== Histone H1t (H1-6) in Homo sapiens ==

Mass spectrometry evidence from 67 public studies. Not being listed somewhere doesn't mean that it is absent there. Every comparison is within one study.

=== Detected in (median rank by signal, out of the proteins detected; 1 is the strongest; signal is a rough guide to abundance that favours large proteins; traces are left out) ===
Mast97 cells  #97 of 8700 (1 study)
tonsil  #61 of 2200 (1 study)
placenta  #100 of 2500 (1 study)
iPSC-derived neural stem cells (Homo sapiens with Zika virus)  #82 of 1500 (1 study)
thyroid  #110 of 2200 (1 study)
iPSC-derived neural stem cells  #100 of 1500 (1 study)
iPSC-derived neural stem cells (Homo sapiens with Dengue virus)  #100 of 1500 (1 study)
adrenal gland  #170 of 3600 (1 study)
seminal vesicle  #140 of 1800 (1 study)
appendix  #200 of 2000 (1 study)
anus  #240 of 2600 (1 study)
endometrium  #470 of 4000 (1 study)
sperm  #650 of 3300 (8 studies, middle half 370 to 800)
medulla oblongata  #620 of 2900 (1 study)
temporal lobe  #850 of 3800 (1 study)
glioblastoma primary cells  #780 of 3200 (1 study)
occipital cortex  #940 of 3800 (1 study)
testis  #1200 of 5700 (1 study)
semen  #710 of 1800 (1 study)
LGG275 astrocytoma cells  #1400 of 5300 (1 study)
prostate cancer cells  #2000 of 8400 (2 studies, 140 to 3800)
medulloblastoma  #2400 of 8200 (1 study)
medulloblastoma tumor  #2400 of 8300 (1 study)
LNCaP AI cells  #2400 of 6700 (1 study)
SH-SY5Y cells  #2600 of 7000 (4 studies, 77 to 4200)
pluripotent stem cells  #2500 of 5600 (1 study)
THP-1 cells  #2700 of 6200 (4 studies, 1900 to 4300)
NCI-H660 cells  #3400 of 9500 (1 study)
QBI-293 cells  #3200 of 7000 (1 study)
neurons  #3000 of 5800 (1 study)
trophectoderm-like cells  #3800 of 8600 (1 study)
embryonic stem cells  #3500 of 6900 (1 study)
double-positive cells  #3200 of 5800 (1 study)
ovarian tumor  #3700 of 7300 (1 study)
HEK293A cells  #2900 of 4400 (1 study)
neural progenitor cells  #3700 of 6500 (2 studies, 3400 to 3900)
induced pluripotent stem cells  #4000 of 7800 (4 studies, 3300 to 4800)
1321N1 cells  #4800 of 11000 (1 study)
22Rv1 cells  #4100 of 6600 (2 studies, 3700 to 4500)
THP-1 macrophages (Homo sapiens with Vaccinia virus)  #4300 of 7200 (1 study)
Merkel cell carcinoma xenograft tumor (Homo sapiens with Mus musculus)  #5300 of 11000 (1 study)
HEK293 cells  #4500 of 7700 (5 studies, 2400 to 5800)
induced neurons  #4600 of 7600 (1 study)
LNCaP cells  #5000 of 8800 (1 study)
THP-1 macrophages  #4600 of 7100 (1 study)
SKOV3-IP1 cells  #4400 of 6300 (1 study)
CD4+ T cells  #4900 of 7700 (1 study)
HAP1 cells  #4900 of 7300 (4 studies, 3700 to 5400)
HCT116 cells  #5500 of 8300 (2 studies, 3600 to 7400)
iPSC-derived cardiomyocytes  #6600 of 11000 (1 study)

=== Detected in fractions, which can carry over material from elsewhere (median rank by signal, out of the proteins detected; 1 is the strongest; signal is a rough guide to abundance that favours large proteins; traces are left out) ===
NCCIT cells, membranes  #56 of 3400 (1 study)
Jurkat cells, extracellular vesicles  #89 of 1600 (1 study)
HEK293 cells, soluble fraction  #500 of 4300 (1 study)

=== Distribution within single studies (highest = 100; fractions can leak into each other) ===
MCF7 cells 100, SK-BR-3 cells 90, LCC2 cells 74, HCC1937 cells 59, down to BT-549 cells 46
CAL-51 cells 100, HCC1143 cells 55, HCC1419 cells 54, BT-20 cells 44, down to HCC38 cells 30
REH cells 100, MOLT-14 cells 89, MOLT-13 cells 64, DND-41 cells 51, down to CCRF-HSB-2 cells 3
fractions of neural stem cells: nucleus 100, whole 79, cytosol 36

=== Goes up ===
FACS-sorted erythroid cells from in vitro differentiation of human CD34+ hematopoietic stem and progenitor cells | polychromatophilic stage vs late basophilic stage | 1.7x (n=4)
FACS-sorted erythroid cells from in vitro differentiation of human CD34+ hematopoietic stem and progenitor cells | orthochromatic stage vs polychromatophilic stage | 1.9x (n=4)
human HL-60 acute myeloid leukemia cells | venetoclax-azacitidine resistant subline vs parental | quantified only in resistant (n=4)
human induced pluripotent stem cells 201B7 vs human dermal fibroblasts HDF1388 in culture | iPSC 201B7 vs parental dermal fibroblasts | quantified only in iPSC (n=3)
human NCI-H1944 lung adenocarcinoma cells | IFN-γ (48 h) vs no IFN-γ, both with PTP4A1 siRNA | 1.7x (n=3)
human SH-SY5Y neuroblastoma cells | differentiated vs undifferentiated, wild type | 2.5x (n=3)
human SKOV3-IP1 ovarian cancer cells | 500 nM decitabine vs untreated | 4.1x (n=3)
PMA-differentiated human THP-1 macrophages | MVA infection (12 h) vs mock-infected (12 h) | 1.7x (n=2)
PMA-differentiated human THP-1 macrophages | MVA infection with cytosine arabinoside (12 h) vs mock-infected (12 h) | 1.6x (n=2)

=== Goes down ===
human H460 lung cancer cells | TM9SF2 knockdown vs non-targeting shRNA control | 1.8x (n=3)
human HEK293 cells | COX6B1 knockout vs wild type | 1.7x (n=3)
human HEK293 cells | ATP5F1B knockout vs wild type | 2.7x (n=3)
human HEK293T cells | chronic heat stress 39 °C for 4 days vs 37 °C, Hsp90α knockout | 1.8x (n=3)
human iPSC-derived cells carrying doxycycline-inducible NGN2, cultured feeder-free | day 7 of neuronal induction vs undifferentiated iPSCs | 1.7x (n=3)
human iPSC-derived cells carrying doxycycline-inducible NGN2, cultured feeder-free | day 14 of neuronal induction vs undifferentiated iPSCs | 1.6x (n=3)
human iPSC-derived endothelial cells vs human induced pluripotent stem cells | iPSC-derived endothelial cells (day 21) vs undifferentiated iPSCs | quantified only in iPSC (n=3)
human RC-K8 lymphoma cell clones | ZNF217 knockout vs wild type | 1.9x (n=4)
human WERI-RB1 retinoblastoma cells | etoposide-resistant WERI-ETOR vs parental WERI-RB1 | quantified only in WERI-RB1 (n=5)

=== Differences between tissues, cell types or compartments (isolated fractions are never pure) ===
sorted cells of the IDH1-mutant astrocytoma-derived line LGG275 after growth factor withdrawal | CD44-negative GLAST-negative oligodendrocyte-like cells vs CD44-positive GLAST-positive astrocyte-like cells | 2.6x higher (n=3)
human neural stem cells | nucleus vs cytosol | 2.8x higher (n=4)